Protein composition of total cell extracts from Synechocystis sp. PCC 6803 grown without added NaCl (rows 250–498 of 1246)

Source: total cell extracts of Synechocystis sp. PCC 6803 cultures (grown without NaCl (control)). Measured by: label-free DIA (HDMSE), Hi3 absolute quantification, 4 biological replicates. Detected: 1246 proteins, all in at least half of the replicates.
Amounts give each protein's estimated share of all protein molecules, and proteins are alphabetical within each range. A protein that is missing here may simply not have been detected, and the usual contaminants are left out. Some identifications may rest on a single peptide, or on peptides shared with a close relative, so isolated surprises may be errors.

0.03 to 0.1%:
{"Gene": "accA", "Accession": "P74638", "Description": "Acetyl-coenzyme A carboxylase carboxyl transferase subunit alpha"}
{"Gene": "acnB", "Accession": "P74582", "Description": "Aconitate hydratase B"}
{"Gene": "acsA", "Accession": "Q55404", "Description": "Acetyl-coenzyme A synthetase"}
{"Gene": "acsF1", "Accession": "P72584", "Description": "Magnesium-protoporphyrin IX monomethyl ester [oxidative] cyclase 1"}
{"Gene": "argC", "Accession": "P54899", "Description": "N-acetyl-gamma-glutamyl-phosphate reductase"}
{"Gene": "argD", "Accession": "P73133", "Description": "Acetylornithine aminotransferase"}
{"Gene": "argF", "Accession": "Q55497", "Description": "Ornithine carbamoyltransferase"}
{"Gene": "argH", "Accession": "P73257", "Description": "Argininosuccinate lyase"}
{"Gene": "argJ", "Accession": "P74122", "Description": "Arginine biosynthesis bifunctional protein ArgJ"}
{"Gene": "argZ", "Accession": "P74535", "Description": "Bifunctional arginine dihydrolase/ornithine cyclodeaminase ArgZ"}
{"Gene": "aroA", "Accession": "Q59975", "Description": "3-phosphoshikimate 1-carboxyvinyltransferase"}
{"Gene": "aroC", "Accession": "P23353", "Description": "Chorismate synthase"}
{"Gene": "asd", "Accession": "Q55512", "Description": "Aspartate-semialdehyde dehydrogenase"}
{"Gene": "aspS", "Accession": "P73851", "Description": "Aspartate--tRNA(Asp/Asn) ligase"}
{"Gene": "bipA", "Accession": "P72749", "Description": "Large ribosomal subunit assembly factor BipA"}
{"Gene": "ccaA", "Accession": "Q54735", "Description": "Carbonic anhydrase"}
{"Gene": "ccmK4", "Accession": "P73407", "Description": "Carboxysome shell protein CcmK4"}
{"Gene": "ccmL", "Accession": "P72759", "Description": "Carboxysome shell vertex protein CcmL"}
{"Gene": "chlI", "Accession": "P51634", "Description": "Magnesium-chelatase subunit ChlI"}
{"Gene": "clpP1", "Accession": "P54416", "Description": "ATP-dependent Clp protease proteolytic subunit 1"}
{"Gene": "comB", "Accession": "P73849", "Description": "Probable 2-phosphosulfolactate phosphatase"}
{"Gene": "cpcT", "Accession": "P74371", "Description": "Chromophore lyase CpcT/CpeT"}
{"Gene": "cphA", "Accession": "P73833", "Description": "Cyanophycin synthetase"}
{"Gene": "cysC", "Accession": "P72940", "Description": "Probable adenylyl-sulfate kinase"}
{"Gene": "cysK", "Accession": "P73410", "Description": "Cysteine synthase"}
{"Gene": "dapA", "Accession": "Q55513", "Description": "4-hydroxy-tetrahydrodipicolinate synthase"}
{"Gene": "dapB", "Accession": "P72642", "Description": "4-hydroxy-tetrahydrodipicolinate reductase"}
{"Gene": "dapF", "Accession": "P74667", "Description": "Diaminopimelate epimerase"}
{"Gene": "dapL", "Accession": "Q55828", "Description": "LL-diaminopimelate aminotransferase"}
{"Gene": "dnaK1", "Accession": "Q55154", "Description": "Chaperone protein dnaK1"}
{"Gene": "dnaN", "Accession": "P72856", "Description": "Beta sliding clamp"}
{"Gene": "drgA", "Accession": "Q55233", "Description": "Protein DrgA"}
{"Gene": "fabF", "Accession": "P73283", "Description": "3-oxoacyl-[acyl-carrier-protein] synthase 2"}
{"Gene": "fabG", "Accession": "P73574", "Description": "3-oxoacyl-[acyl-carrier-protein] reductase"}
{"Gene": "fabI", "Accession": "P73016", "Description": "Enoyl-[acyl-carrier-protein] reductase [NADH] FabI"}
{"Gene": "fbp", "Accession": "P74324", "Description": "Fructose-1,6-bisphosphatase class 1"}
{"Gene": "folB", "Accession": "P74342", "Description": "Probable dihydroneopterin aldolase"}
{"Gene": "ftsH2", "Accession": "Q55700", "Description": "ATP-dependent zinc metalloprotease FtsH 2"}
{"Gene": "ftsH3", "Accession": "P72991", "Description": "ATP-dependent zinc metalloprotease FtsH 3"}
{"Gene": "ftsZ", "Accession": "P73456", "Description": "Cell division protein FtsZ"}
{"Gene": "futA1", "Accession": "P72827", "Description": "Iron uptake protein A1"}
{"Gene": "futA2", "Accession": "Q55835", "Description": "Iron uptake protein A2"}
{"Gene": "gap1", "Accession": "P49433", "Description": "Glyceraldehyde-3-phosphate dehydrogenase 1"}
{"Gene": "gatA", "Accession": "P73558", "Description": "Glutamyl-tRNA(Gln) amidotransferase subunit A"}
{"Gene": "gatB", "Accession": "P74215", "Description": "Aspartyl/glutamyl-tRNA(Asn/Gln) amidotransferase subunit B"}
{"Gene": "gcvH", "Accession": "P73560", "Description": "Glycine cleavage system H protein"}
{"Gene": "glgA1", "Accession": "P74521", "Description": "Glycogen synthase 1"}
{"Gene": "glgA2", "Accession": "P72623", "Description": "Probable glycogen synthase 2"}
{"Gene": "glgP", "Accession": "P73511", "Description": "Glycogen phosphorylase"}
{"Gene": "gltB", "Accession": "P55037", "Description": "Ferredoxin-dependent glutamate synthase 1"}
{"Gene": "gltS", "Accession": "P55038", "Description": "Ferredoxin-dependent glutamate synthase 2"}
{"Gene": "glyS", "Accession": "Q55690", "Description": "Glycine--tRNA ligase beta subunit"}
{"Gene": "gpx1", "Accession": "P74250", "Description": "Hydroperoxy fatty acid reductase gpx1"}
{"Gene": "gpx2", "Accession": "P73824", "Description": "Hydroperoxy fatty acid reductase Gpx2"}
{"Gene": "gshB", "Accession": "P73493", "Description": "Glutathione synthetase"}
{"Gene": "guaA", "Accession": "P49057", "Description": "GMP synthase [glutamine-hydrolyzing]"}
{"Gene": "gyrA", "Accession": "Q55738", "Description": "DNA gyrase subunit A"}
{"Gene": "gyrB", "Accession": "P77966", "Description": "DNA gyrase subunit B"}
{"Gene": "hhoA", "Accession": "P72780", "Description": "Putative serine protease HhoA"}
{"Gene": "hisC", "Accession": "P73807", "Description": "Histidinol-phosphate aminotransferase"}
{"Gene": "hisD", "Accession": "P73058", "Description": "Histidinol dehydrogenase"}
{"Gene": "ilvH", "Accession": "Q55141", "Description": "Acetolactate synthase small subunit"}
{"Gene": "infB", "Accession": "P72689", "Description": "Translation initiation factor IF-2"}
{"Gene": "ispG", "Accession": "P73672", "Description": "4-hydroxy-3-methylbut-2-en-1-yl diphosphate synthase (ferredoxin)"}
{"Gene": "katG", "Accession": "P73911", "Description": "Catalase-peroxidase"}
{"Gene": "leuB", "Accession": "P73960", "Description": "3-isopropylmalate dehydrogenase"}
{"Gene": "leuC", "Accession": "P54384", "Description": "3-isopropylmalate dehydratase large subunit"}
{"Gene": "leuS", "Accession": "P73274", "Description": "Leucine--tRNA ligase"}
{"Gene": "lysA", "Accession": "Q55484", "Description": "Diaminopimelate decarboxylase"}
{"Gene": "minC", "Accession": "Q55901", "Description": "Probable septum site-determining protein MinC"}
{"Gene": "minD", "Accession": "Q55900", "Description": "Septum site-determining protein MinD"}
{"Gene": "mscL", "Accession": "P73553", "Description": "Large-conductance mechanosensitive channel"}
{"Gene": "ndhA", "Accession": "P26522", "Description": "NAD(P)H-quinone oxidoreductase subunit 1"}
{"Gene": "ndhI", "Accession": "P26525", "Description": "NAD(P)H-quinone oxidoreductase subunit I"}
{"Gene": "ndhJ", "Accession": "P19125", "Description": "NAD(P)H-quinone oxidoreductase subunit J"}
{"Gene": "ndhK1", "Accession": "P19050", "Description": "NAD(P)H-quinone oxidoreductase subunit K 1"}
{"Gene": "ndhM", "Accession": "P74338", "Description": "NAD(P)H-quinone oxidoreductase subunit M"}
{"Gene": "ndhN", "Accession": "P74069", "Description": "NAD(P)H-quinone oxidoreductase subunit N"}
{"Gene": "ndhO", "Accession": "P74771", "Description": "NAD(P)H-quinone oxidoreductase subunit O"}
{"Gene": "ndk", "Accession": "P74494", "Description": "Nucleoside diphosphate kinase"}
{"Gene": "nusG", "Accession": "P36265", "Description": "Transcription termination/antitermination protein NusG"}
{"Gene": "opcA", "Accession": "P73720", "Description": "Putative OxPP cycle protein OpcA"}
{"Gene": "petC2", "Accession": "P26290", "Description": "Cytochrome b6-f complex iron-sulfur subunit 2"}
{"Gene": "pfkA1", "Accession": "P72830", "Description": "ATP-dependent 6-phosphofructokinase 1"}
{"Gene": "pgl", "Accession": "P74618", "Description": "6-phosphogluconolactonase"}
{"Gene": "phaA", "Accession": "P73825", "Description": "Acetyl-CoA acetyltransferase"}
{"Gene": "phaB", "Accession": "P73826", "Description": "Acetoacetyl-CoA reductase"}
{"Gene": "phaP", "Accession": "P73545", "Description": "Phasin PhaP"}
{"Gene": "pheS", "Accession": "Q55187", "Description": "Phenylalanine--tRNA ligase alpha subunit"}
{"Gene": "pheT", "Accession": "P74296", "Description": "Phenylalanine--tRNA ligase beta subunit"}
{"Gene": "proS", "Accession": "P73942", "Description": "Proline--tRNA ligase"}
{"Gene": "psbP", "Accession": "P73952", "Description": "CyanoP"}
{"Gene": "purA", "Accession": "P73290", "Description": "Adenylosuccinate synthetase"}
{"Gene": "purB", "Accession": "P74384", "Description": "Adenylosuccinate lyase"}
{"Gene": "purF", "Accession": "Q55621", "Description": "Amidophosphoribosyltransferase"}
{"Gene": "purH", "Accession": "P74741", "Description": "Bifunctional purine biosynthesis protein PurH"}
{"Gene": "pyk2", "Accession": "P73534", "Description": "Pyruvate kinase 2"}
{"Gene": "pyrH", "Accession": "P74457", "Description": "Uridylate kinase"}
{"Gene": "rne", "Accession": "P72656", "Description": "Ribonuclease E"}
{"Gene": "rnj", "Accession": "P54123", "Description": "Ribonuclease J"}
{"Gene": "rpiA", "Accession": "Q55766", "Description": "Ribose-5-phosphate isomerase A"}
{"Gene": "rplJ", "Accession": "P23350", "Description": "Large ribosomal subunit protein uL10"}
{"Gene": "rplS", "Accession": "P36239", "Description": "Large ribosomal subunit protein bL19"}
{"Gene": "rplT", "Accession": "P48957", "Description": "Large ribosomal subunit protein bL20"}
{"Gene": "rplV", "Accession": "P73315", "Description": "Large ribosomal subunit protein uL22"}
{"Gene": "rplY", "Accession": "P73289", "Description": "Large ribosomal subunit protein bL25"}
{"Gene": "rpmA", "Accession": "P74267", "Description": "Large ribosomal subunit protein bL27"}
{"Gene": "rpmB", "Accession": "P72851", "Description": "Large ribosomal subunit protein bL28"}
{"Gene": "rpmE", "Accession": "P73292", "Description": "Large ribosomal subunit protein bL31"}
{"Gene": "rpoZ", "Accession": "P74352", "Description": "DNA-directed RNA polymerase subunit omega"}
{"Gene": "rpsN", "Accession": "P48944", "Description": "Small ribosomal subunit protein uS14"}
{"Gene": "rpsT", "Accession": "P73336", "Description": "Small ribosomal subunit protein bS20"}
{"Gene": "rub", "Accession": "P73068", "Description": "Rubredoxin"}
{"Gene": "secA", "Accession": "Q55709", "Description": "Protein translocase subunit SecA"}
{"Gene": "secE", "Accession": "P38382", "Description": "Protein translocase subunit SecE"}
{"Gene": "sigA", "Accession": "P74565", "Description": "RNA polymerase sigma factor SigA"}
{"Gene": "sll0039", "Accession": "Q55447", "Description": "CheY subfamily"}
{"Gene": "sll0051", "Accession": "Q55162", "Description": "Sll0051 protein"}
{"Gene": "sll0067", "Accession": "Q55139", "Description": "Glutathione S-transferase"}
{"Gene": "sll0103", "Accession": "Q55874", "Description": "Uncharacterized protein sll0103"}
{"Gene": "sll0172", "Accession": "Q55558", "Description": "Sll0172 protein"}
{"Gene": "sll0173", "Accession": "Q55557", "Description": "Virginiamycin B lyase (EC 4.2.99.-) (Streptogramin B lyase)"}
{"Gene": "sll0185", "Accession": "Q55770", "Description": "Sll0185 protein"}
{"Gene": "sll0227", "Accession": "P72704", "Description": "Probable peptidyl-prolyl cis-trans isomerase sll0227"}
{"Gene": "sll0245", "Accession": "P73886", "Description": "Ribosome-binding ATPase YchF"}
{"Gene": "sll0274", "Accession": "P74392", "Description": "Sll0274 protein"}
{"Gene": "sll0293", "Accession": "Q55547", "Description": "Sll0293 protein"}
{"Gene": "sll0319", "Accession": "P74789", "Description": "Sll0319 protein"}
{"Gene": "sll0320", "Accession": "Q55641", "Description": "Ribonuclease D"}
{"Gene": "sll0422", "Accession": "P74383", "Description": "Isoaspartyl peptidase/L-asparaginase"}
{"Gene": "sll0430", "Accession": "P74702", "Description": "Chaperone protein HtpG"}
{"Gene": "sll0553", "Accession": "Q55390", "Description": "Sll0553 protein"}
{"Gene": "sll0680", "Accession": "Q55199", "Description": "Phosphate-binding protein"}
{"Gene": "sll0726", "Accession": "P74643", "Description": "Phosphoglucomutase"}
{"Gene": "sll0735", "Accession": "P74630", "Description": "Sll0735 protein"}
{"Gene": "sll0755", "Accession": "Q55624", "Description": "Putative peroxiredoxin sll0755"}
{"Gene": "sll0756", "Accession": "Q55623", "Description": "Sll0756 protein"}
{"Gene": "sll0830", "Accession": "Q55421", "Description": "Elongation factor G-like protein"}
{"Gene": "sll0837", "Accession": "P73762", "Description": "Sll0837 protein"}
{"Gene": "sll0872", "Accession": "P73565", "Description": "Sll0872 protein"}
{"Gene": "sll0982", "Accession": "P73152", "Description": "Uncharacterized thylakoid-associated protein sll0982"}
{"Gene": "sll1021", "Accession": "P72929", "Description": "Flotillin family inner membrane protein sll1021"}
{"Gene": "sll1089", "Accession": "P74251", "Description": "Sll1089 protein"}
{"Gene": "sll1212", "Accession": "P72586", "Description": "GDP-mannose 4,6-dehydratase (EC 4.2.1.47) (GDP-D-mannose dehydratase)"}
{"Gene": "sll1213", "Accession": "P72585", "Description": "GDP-L-fucose synthase (EC 1.1.1.271) (GDP-4-keto-6-deoxy-D-mannose-3,5-epimerase-4-reductase)"}
{"Gene": "sll1270", "Accession": "P73544", "Description": "Glutamine-binding periplasmic protein/glutamine transport system permease protein"}
{"Gene": "sll1294", "Accession": "P73173", "Description": "PilJ protein"}
{"Gene": "sll1298", "Accession": "P73163", "Description": "Putative carboxymethylenebutenolidase"}
{"Gene": "sll1306", "Accession": "P73597", "Description": "Sll1306 protein"}
{"Gene": "sll1314", "Accession": "P73589", "Description": "C4-dicarboxylase binding protein"}
{"Gene": "sll1358", "Accession": "P73510", "Description": "Sll1358 protein"}
{"Gene": "sll1384", "Accession": "P74157", "Description": "Sll1384 protein"}
{"Gene": "sll1456", "Accession": "P73445", "Description": "Sll1456 protein"}
{"Gene": "sll1526", "Accession": "P74360", "Description": "Uncharacterized protein sll1526"}
{"Gene": "sll1533", "Accession": "P74349", "Description": "Twitching mobility protein"}
{"Gene": "sll1545", "Accession": "P74665", "Description": "Glutathione S-transferase"}
{"Gene": "sll1561", "Accession": "P74275", "Description": "Delta-1-pyrroline-5-carboxylate dehydrogenase"}
{"Gene": "sll1667", "Accession": "P72802", "Description": "Mitochondrial outer membrane 72K protein"}
{"Gene": "sll1682", "Accession": "P72775", "Description": "Alanine dehydrogenase (EC 1.4.1.1)"}
{"Gene": "sll1688", "Accession": "P73711", "Description": "Threonine synthase"}
{"Gene": "sll1757", "Accession": "P73652", "Description": "Sll1757 protein"}
{"Gene": "sll1769", "Accession": "P73628", "Description": "Thylakoid protein sll1769"}
{"Gene": "sll1783", "Accession": "P73602", "Description": "Uncharacterized protein sll1783"}
{"Gene": "sll1784", "Accession": "P73601", "Description": "Sll1784 protein"}
{"Gene": "sll1825", "Accession": "P73288", "Description": "Aklaviketone reductase"}
{"Gene": "sll1837", "Accession": "P73107", "Description": "Sll1837 protein"}
{"Gene": "sll1961", "Accession": "P73804", "Description": "Sll1961 protein"}
{"Gene": "sll1979", "Accession": "P73921", "Description": "Sll1979 protein"}
{"Gene": "sll5034", "Accession": "Q6ZEU6", "Description": "Sll5034 protein"}
{"Gene": "slr0006", "Accession": "Q55667", "Description": "Slr0006 protein"}
{"Gene": "slr0013", "Accession": "Q55671", "Description": "Slr0013 protein"}
{"Gene": "slr0039", "Accession": "Q55458", "Description": "Uncharacterized protein slr0039"}
{"Gene": "slr0049", "Accession": "Q55131", "Description": "Carboxyaminopropylagmatine dehydrogenase"}
{"Gene": "slr0058", "Accession": "Q55149", "Description": "Slr0058 protein"}
{"Gene": "slr0063", "Accession": "Q55155", "Description": "General secretion pathway protein E"}
{"Gene": "slr0075", "Accession": "Q55791", "Description": "Probable ATP-dependent transporter slr0075"}
{"Gene": "slr0144", "Accession": "P74443", "Description": "Slr0144 protein"}
{"Gene": "slr0147", "Accession": "P74446", "Description": "Slr0147 protein"}
{"Gene": "slr0149", "Accession": "P74448", "Description": "Slr0149 protein"}
{"Gene": "slr0161", "Accession": "P74463", "Description": "Twitching motility protein"}
{"Gene": "slr0171", "Accession": "Q55551", "Description": "Ycf37 gene product"}
{"Gene": "slr0201", "Accession": "Q55771", "Description": "Heterodisulfide reductase subunit B"}
{"Gene": "slr0416", "Accession": "Q55737", "Description": "Slr0416 protein"}
{"Gene": "slr0431", "Accession": "Q55113", "Description": "Slr0431 protein"}
{"Gene": "slr0435", "Accession": "Q55120", "Description": "Biotin carboxyl carrier protein of acetyl-CoA carboxylase"}
{"Gene": "slr0442", "Accession": "P74375", "Description": "Slr0442 protein"}
{"Gene": "slr0455", "Accession": "P74694", "Description": "Slr0455 protein"}
{"Gene": "slr0606", "Accession": "P74753", "Description": "Slr0606 protein"}
{"Gene": "slr0645", "Accession": "Q55727", "Description": "Slr0645 protein"}
{"Gene": "slr0650", "Accession": "Q55730", "Description": "Slr0650 protein"}
{"Gene": "slr0670", "Accession": "P72937", "Description": "Slr0670 protein"}
{"Gene": "slr0695", "Accession": "P72967", "Description": "Slr0695 protein"}
{"Gene": "slr0909", "Accession": "Q55375", "Description": "Slr0909 protein"}
{"Gene": "slr0924", "Accession": "Q55386", "Description": "Slr0924 protein"}
{"Gene": "slr0942", "Accession": "P74308", "Description": "Aldo/keto reductase slr0942"}
{"Gene": "slr0962", "Accession": "P72852", "Description": "Slr0962 protein"}
{"Gene": "slr1044", "Accession": "P73008", "Description": "Methyl-accepting chemotaxis protein"}
{"Gene": "slr1106", "Accession": "P72754", "Description": "Prohibitin"}
{"Gene": "slr1161", "Accession": "P74236", "Description": "Slr1161 protein"}
{"Gene": "slr1205", "Accession": "P73355", "Description": "Ferredoxin component"}
{"Gene": "slr1220", "Accession": "P73463", "Description": "Slr1220 protein"}
{"Gene": "slr1223", "Accession": "P73467", "Description": "Epimerase family protein slr1223"}
{"Gene": "slr1227", "Accession": "P73472", "Description": "Chloroplast import-associated channel IAP75"}
{"Gene": "slr1234", "Accession": "P73481", "Description": "Uncharacterized HIT-like protein slr1234"}
{"Gene": "slr1239", "Accession": "P73496", "Description": "Pyridine nucleotide transhydrogenase alpha subunit"}
{"Gene": "slr1270", "Accession": "P74182", "Description": "Slr1270 protein"}
{"Gene": "slr1274", "Accession": "P74186", "Description": "Membrane protein"}
{"Gene": "slr1275", "Accession": "P74187", "Description": "Slr1275 protein"}
{"Gene": "slr1276", "Accession": "P74188", "Description": "Slr1276 protein"}
{"Gene": "slr1406", "Accession": "P73592", "Description": "Slr1406 protein"}
{"Gene": "slr1470", "Accession": "P74154", "Description": "Slr1470 protein"}
{"Gene": "slr1515", "Accession": "P73958", "Description": "Slr1515 protein"}
{"Gene": "slr1590", "Accession": "P72968", "Description": "Slr1590 protein"}
{"Gene": "slr1600", "Accession": "P72985", "Description": "Slr1600 protein"}
{"Gene": "slr1619", "Accession": "P72897", "Description": "Slr1619 protein"}
{"Gene": "slr1624", "Accession": "P74339", "Description": "Slr1624 protein"}
{"Gene": "slr1666", "Accession": "P74668", "Description": "Pleiotropic regulatory protein"}
{"Gene": "slr1702", "Accession": "P73200", "Description": "Slr1702 protein"}
{"Gene": "slr1735", "Accession": "P73721", "Description": "ABC transporter"}
{"Gene": "slr1744", "Accession": "P73736", "Description": "N-acetylmuramoyl-L-alanine amidase"}
{"Gene": "slr1761", "Accession": "P73037", "Description": "Peptidyl-prolyl cis-trans isomerase (EC 5.2.1.8)"}
{"Gene": "slr1794", "Accession": "P72799", "Description": "Slr1794 protein"}
{"Gene": "slr1828", "Accession": "P73388", "Description": "Ferredoxin"}
{"Gene": "slr1853", "Accession": "P73604", "Description": "Slr1853 protein"}
{"Gene": "slr1855", "Accession": "P73606", "Description": "Slr1855 protein"}
{"Gene": "slr1909", "Accession": "P73104", "Description": "NarL subfamily"}
{"Gene": "slr1923", "Accession": "P74473", "Description": "Slr1923 protein"}
{"Gene": "slr1958", "Accession": "P74094", "Description": "Slr1958 protein"}
{"Gene": "slr1970", "Accession": "P74113", "Description": "Slr1970 protein"}
{"Gene": "slr2025", "Accession": "P73244", "Description": "Slr2025 protein"}
{"Gene": "slr2072", "Accession": "P73375", "Description": "L-threonine dehydratase (EC 4.3.1.19) (Threonine deaminase)"}
{"Gene": "slr6012", "Accession": "Q6YRT3", "Description": "Slr6012 protein (Slr6071 protein)"}
{"Gene": "ssb", "Accession": "Q55499", "Description": "Single-stranded DNA-binding protein 1"}
{"Gene": "ssl0242", "Accession": "P74470", "Description": "Ssl0242 protein"}
{"Gene": "ssl0352", "Accession": "P74795", "Description": "Ssl0352 protein"}
{"Gene": "ssl1972", "Accession": "P72925", "Description": "UPF0367 protein ssl1972"}
{"Gene": "ssr1528", "Accession": "P74769", "Description": "Ssr1528 protein"}
{"Gene": "ssr3341", "Accession": "P74112", "Description": "Ssr3341 protein"}
{"Gene": "thrC", "Accession": "P74193", "Description": "Threonine synthase"}
{"Gene": "thrS", "Accession": "Q55806", "Description": "Threonine--tRNA ligase"}
{"Gene": "topA", "Accession": "P73810", "Description": "DNA topoisomerase 1"}
{"Gene": "tpiA", "Accession": "Q59994", "Description": "Triosephosphate isomerase"}
{"Gene": "trpA", "Accession": "P77960", "Description": "Tryptophan synthase alpha chain"}
{"Gene": "trpB", "Accession": "Q59992", "Description": "Tryptophan synthase beta chain"}
{"Gene": "trpS", "Accession": "P73655", "Description": "Tryptophan--tRNA ligase"}
{"Gene": "valS", "Accession": "Q55522", "Description": "Valine--tRNA ligase"}
{"Gene": "yidC", "Accession": "P74155", "Description": "Membrane protein insertase YidC"}
{"Gene": "zam", "Accession": "Q46363", "Description": "Acetazolamide conferring resistance protein zam"}
{"Gene": "zwf", "Accession": "P73411", "Description": "Glucose-6-phosphate 1-dehydrogenase"}